# ZFHX4 (Zinc finger homeobox protein 4) in Homo sapiens

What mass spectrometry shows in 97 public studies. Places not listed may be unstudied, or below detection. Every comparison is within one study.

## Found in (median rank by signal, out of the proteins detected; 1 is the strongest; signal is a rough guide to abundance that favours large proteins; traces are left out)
• iPSC-derived neural cells — #410 of 8300 (1 study)
• sweat — #310 of 920 (2 studies, 300 to 320)
• iPSC-derived neuronal cells — #1100 of 7600 (1 study)
• D283 Med cells — #1500 of 9600 (1 study)
• OV81.2 cells — #1400 of 7200 (1 study)
• OV231 cells — #2000 of 7200 (1 study)
• SCC61 cells — #1500 of 3300 (1 study)
• pancreatic cancer cells — #1700 of 4000 (1 study)
• OVCAR-3 cells — #2300 of 7300 (1 study)
• skeletal muscle fibers — #1500 of 3200 (1 study)
• RPE1 cells — #1600 of 3000 (1 study)
• HEK293T cells (Homo sapiens with Severe acute respiratory syndrome coronavirus 2) — #2100 of 5200 (1 study)
• SQ20B cells — #1700 of 3200 (1 study)
• TIG-3 cells — #2600 of 6700 (1 study)
• MelJuso cells — #1900 of 3400 (1 study)
• T-REx-293 cells — #3100 of 8900 (1 study)
• JSQ-3 cells — #2000 of 3300 (1 study)
• MEL202 R625G-DEG cells — #3100 of 7900 (1 study)
• SK-N-BE(2) cells — #2700 of 5600 (1 study)
• mesenchymal stem cells — #3100 of 6900 (2 studies, 1800 to 4400)
• HMC3 cells — #3800 of 8100 (2 studies, 3000 to 4500)
• cerebral organoids — #3300 of 5800 (2 studies, 2100 to 4600)
• 1321N1 cells — #5000 of 11000 (1 study)
• SK-N-BE(2) cells (Homo sapiens with Human alphaherpesvirus 3) — #3600 of 5600 (1 study)
• HAP1 cells — #4100 of 7100 (1 study)
• Huh7 cells — #4600 of 9100 (2 studies, 2300 to 7000)
• Flp-In T-REx 293 cells — #4500 of 8300 (1 study)
• HEK293 cells — #4200 of 7100 (11 studies, middle half 3400 to 5000)
• HEK293T cells — #4300 of 7100 (12 studies, middle half 3100 to 5100)
• induced neurons — #4600 of 8000 (2 studies, 4000 to 5100)
• low-grade serous ovarian carcinoma cell lines — #3800 of 5500 (1 study)
• LNCaP cells — #4100 of 6300 (1 study)
• soleus muscle — #4000 of 5800 (1 study)
• SH-SY5Y cells — #5000 of 9000 (4 studies, 3300 to 6400)
• PC-3 cells — #5000 of 9000 (1 study)
• hTERT RPE-1 cells — #4600 of 7100 (1 study)
• prostate cancer cells — #5600 of 9600 (1 study)
• CD34+ hematopoietic stem/progenitor cells — #4800 of 7000 (1 study)
• Mast97 cells — #5400 of 8700 (1 study)
• HFFF-TERT fibroblasts (Homo sapiens with human cytomegalovirus) — #5000 of 7300 (1 study)
• MAST109 cells — #5500 of 8700 (1 study)
• induced pluripotent stem cells — #5500 of 7900 (1 study)
• iPSC-derived dopaminergic neurons — #5800 of 8800 (1 study)
• SK-MEL-28 cells — #6700 of 11000 (1 study)
• HT-1080 cells — #6100 of 8900 (1 study)

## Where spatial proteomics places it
• nucleus — NCI-H1975 cells, NCI-H2009 cells, HEK293 cells
• nucleus, including speckles — HCC827 cells

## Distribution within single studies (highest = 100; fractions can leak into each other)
• autonomic ganglia cancer cell lines 100, bone cancer cell lines 99, prostate cancer cell lines 53, pleura cancer cell lines 45, down to large intestine cancer cell lines 8
• HCC1569 cells 100, BT-549 cells 90, SK-BR-3 cells 40, HCC1937 cells 27, down to HCC70 cells 21
• HCC1599 cells 100, BT-549 cells 38, MDA-MB-231 cells 26, HCC1937 cells 21, down to HCC2157 cells 18
• HEK293T cells 100, RPE1 cells 73, U2OS cells 26, HCT116 cells 7
• fractions of neural stem cells: nucleus 100, whole 24, cytosol 12
• fractions of HEK293T cells: whole 100, microsomes 57, SEC61b-positive ER membrane vesicles 48

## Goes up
• 14 days of differentiation (PBS) vs undifferentiated, in human neural stem cells differentiated in culture for 14 days vs human neural stem cells in culture: 1.7x (n=3)
• embryoid body differentiation vs undifferentiated stem cells, in embryoid bodies differentiated from human H9 embryonic stem cells vs human H9 embryonic stem cells: 2x (n=3)
• chronic heat stress 39 °C for 1 day vs 37 °C, wild type, in human HEK293T cells: 1.9x (n=3)
• chronic heat stress 39 °C for 4 days vs 37 °C, wild type, in human HEK293T cells: 1.6x (n=3)
• cPDS vs untreated, in human HEK293T cells: 1.8x (n=5)
• MG132 (from 2 h after infection) vs no MG132, in vaccinia virus infection at 12 h, in human HFFF-TERT fibroblasts: 1.3x (n=3)
• Ngn2-induced neurons (18 days) vs hiPSCs, in human hiPSC-derived Ngn2-induced neurons vs human hiPSCs: 45x (n=2)
• chronic BRAF-inhibitor resistant vs parental, both DMSO-treated, in human K029A melanoma cells: 2.3x (n=3)
• 1 day vs 0 min of differentiation, in human pluripotent stem cells differentiating into cerebral organoids: 2.2x (n=4)
• 4 days vs 0 min of differentiation, in human pluripotent stem cells differentiating into cerebral organoids: 5.4x (n=4)
• 8 days vs 0 min of differentiation, in human pluripotent stem cells differentiating into cerebral organoids: 6.3x (n=4)

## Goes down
• 6 Gy irradiation (48 h) vs untreated, in PBRM1 knockout cells, in human 1BR3-hTERT immortalized fibroblasts: 1.9x (n=2)
• osteogenic induction for 14 days vs growth medium (day 0), mock control cells, in human ASC/TERT1 adipose-derived mesenchymal stem cells carrying an empty vector: 2x (n=3)
• YRDC knockdown vs control knockdown, both in high threonine medium, in human GSC456 glioblastoma stem cells: 1.4x (n=4)
• hypoxia (1% O2, 1 week) vs normoxia (21% O2), in human HEK293 wild-type cells: 2.2x (n=3)
• NDUFB10 knockout vs wild type, in human HEK293T cells: quantified only in wild type (n=3)
• MLN4924 vs DMSO in cysteine-free medium, in human HEK293T cells: 1.7x (n=4)
• replicative senescent vs proliferative, in NP-40-insoluble fraction of human IMR90 lung fibroblasts: 3.2x (n=4)
• replicative senescent vs proliferative, both ATP-supplemented, in NP-40-insoluble fraction of human IMR90 lung fibroblasts: 3.3x (n=4)
• replicative senescent vs proliferative, both ATP-supplemented, in NP-40-soluble fraction of human IMR90 lung fibroblasts: 2.4x (n=4)
• replicative senescent vs proliferative, in total lysate of human IMR90 lung fibroblasts: 3.2x (n=4)
• Inflachromene (5 days) vs untreated, in proliferative early-passage human IMR90 lung fibroblasts: 3.4x (n=3)
• serum starvation (0.01% FBS, 1 day) vs complete medium, in proliferative early-passage human IMR90 lung fibroblasts: 3.1x (n=3)
• hydrogen peroxide (2 h, lysed 24 h later) vs untreated, in proliferative early-passage human IMR90 lung fibroblasts: 2.1x (n=3)
• replicative senescent vs proliferative cells, in human IMR90 lung fibroblasts: 2.3x (n=4)
• replicative senescence vs proliferative cells, in human IMR90 lung fibroblasts: 2.2x (n=4)
• replicative senescence vs proliferative, in human IMR90 lung fibroblasts: 2.6x (n=4)
• replicative senescence vs proliferative, both treated with 8 uM Bortezomib for 4 h, in human IMR90 lung fibroblasts: 2.5x (n=4)
• differentiation day 2 (48 h) vs proliferating myoblasts (day -1), in immortalized human KM155C25 skeletal muscle satellite cells: 1.5x (n=3)
• differentiation day 3 (72 h) vs proliferating myoblasts (day -1), in immortalized human KM155C25 skeletal muscle satellite cells: 2x (n=3)
• differentiation day 4 (96 h) vs proliferating myoblasts (day -1), in immortalized human KM155C25 skeletal muscle satellite cells: 2.2x (n=3)
• IFN-γ (24 h) vs no IFN-γ, both with negative control siRNA, in human NCI-H1944 lung adenocarcinoma cells: 1.3x (n=3)
• IFN-γ (48 h) vs no IFN-γ, both with negative control siRNA, in human NCI-H1944 lung adenocarcinoma cells: 1.5x (n=3)
• doxycycline-induced CDS2 knockout vs DMSO vehicle, in human OMM2.5 uveal melanoma cells expressing Cas9 with a doxycycline-inducible CDS2 sgRNA: 1.5x (n=3)
• vvDD-IL15 vaccinia virus infection vs mock, in human PANC-1 pancreatic carcinoma cells: 1.3x (n=4)
• compound T (48 h) vs DMSO, in human PC3 cells: 1.9x (n=3)
• VZV infection (48 h) vs uninfected, in human SK-N-BE2 neuroblastoma cells: 1.9x (n=12)
• H2O2 (60 min) vs untreated, in chromatin fraction of human U2OS cells: 2.1x (n=4)

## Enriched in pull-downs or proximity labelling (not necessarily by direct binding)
• N-terminal miniTurbo-SOX10 pull-down vs NLS-miniTurbo control, in streptavidin pull-downs of biotinylated proteins from human A375 melanoma cells expressing miniTurbo-tagged SOX10 vs streptavidin pull-downs of biotinylated proteins from human A375 melanoma cells expressing nuclear-localized miniTurbo: quantified only in mT-SOX10 (n=3)
• BirA*-FTO pull-down vs NLS-BirA*, in streptavidin BioID pull-downs from human HEK293 T-REx Flp-In cells: quantified only in FTO bait (n=4)
• BirA*-CAPAM pull-down vs BirA* alone, in streptavidin BioID pull-downs from human HEK293 T-REx Flp-In cells: quantified only in CAPAM bait (n=3)
• HDAC1-BirA* pull-down vs BirA*-NLS, in streptavidin pull-downs from human HEK293T cells transiently expressing BirA* fusion proteins: 2.4x (n=3)
• BirA*-CoREST1 pull-down vs BirA*-NLS, in streptavidin pull-downs from human HEK293T cells transiently expressing BirA* fusion proteins: 5.1x (n=3)
• BirA*-PHF21A pull-down vs BirA*-NLS, in streptavidin pull-downs from human HEK293T cells transiently expressing BirA* fusion proteins: 14x (n=3)
• MAFG miniTurbo pull-down (DMSO) vs NLS-miniTurbo control, in streptavidin pull-downs of biotinylated proteins from human HEK293T cells expressing miniTurbo fusions: 37x (n=2)
• ZNF746 miniTurbo pull-down (DMSO) vs NLS-miniTurbo control, in streptavidin pull-downs of biotinylated proteins from human HEK293T cells expressing miniTurbo fusions: 11x (n=3)
• myc-BirA*-TLE1 proximity labelling vs myc-BirA* alone, in streptavidin pull-downs from human U2OS cells expressing myc-BirA* constructs: quantified only in TLE1 bait (n=2)
• TurboID-Δ133p53β pull-down vs TurboID alone, in streptavidin pull-downs from human U2OS Flp-In T-REx cells expressing TurboID fusions, induced with tetracycline for 24 h: quantified only in Δ133p53β (n=3)

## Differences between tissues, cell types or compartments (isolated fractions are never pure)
• microsomes vs cell lysate, in human HEK293T cells expressing cleavable epitope-tagged SEC61b: 1.6x lower (n=3)
• nucleus vs whole cell input, in human neural stem cells: 3.5x higher (n=4)
• nucleus vs cytosol, in human neural stem cells: 6.2x higher (n=4)

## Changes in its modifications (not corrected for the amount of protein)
• K2885 acetylation (Q86UP3): MS-275 (3 µM, 6 h) vs untreated, in human HAP1 cells: 1.4x higher (n=3)
• K2885 acetylation (Q86UP3): MS-275 (3 µM, 24 h) vs untreated, in human HAP1 cells: 1.9x higher (n=3)
• S1533 phosphorylation (Q86UP3): 10 µM L41 (72 h) vs untreated, in human U251 glioblastoma cells: 1.6x higher (n=4)
• S2349 phosphorylation (Q86UP3): HBSS starvation (1 h) vs fed DMEM, in human A549 cells: 2x lower (n=6)
• S2553 phosphorylation (Q86UP3): 1 day vs 0 min of differentiation, in human pluripotent stem cells differentiating into cerebral organoids: 2.5x higher (n=4)
• S2553 phosphorylation (Q86UP3): 4 days vs 0 min of differentiation, in human pluripotent stem cells differentiating into cerebral organoids: 8.7x higher (n=4)
• S2553 phosphorylation (Q86UP3): 8 days vs 0 min of differentiation, in human pluripotent stem cells differentiating into cerebral organoids: 11x higher (n=4)
• S2718 phosphorylation (Q86UP3): okadaic acid vs untreated, in human retinal pigment epithelial cells: 1.4x lower (n=3)
• S2718 phosphorylation (Q86UP3): 1 day vs 0 min of differentiation, in human pluripotent stem cells differentiating into cerebral organoids: 2.2x higher (n=4)
• S2718 phosphorylation (Q86UP3): 4 days vs 0 min of differentiation, in human pluripotent stem cells differentiating into cerebral organoids: 7.5x higher (n=4)
• S2718 phosphorylation (Q86UP3): 8 days vs 0 min of differentiation, in human pluripotent stem cells differentiating into cerebral organoids: 9.8x higher (n=4)
• S2724 phosphorylation (Q86UP3): 1 day vs 0 min of differentiation, in human pluripotent stem cells differentiating into cerebral organoids: 2.2x higher (n=4)
• S2724 phosphorylation (Q86UP3): 4 days vs 0 min of differentiation, in human pluripotent stem cells differentiating into cerebral organoids: 5.9x higher (n=4)
• S2724 phosphorylation (Q86UP3): 8 days vs 0 min of differentiation, in human pluripotent stem cells differentiating into cerebral organoids: 7.9x higher (n=4)
• S508 phosphorylation (Q86UP3): vvDD-IL2 vaccinia virus infection vs mock, in human PANC-1 pancreatic carcinoma cells: 1.4x lower (n=4)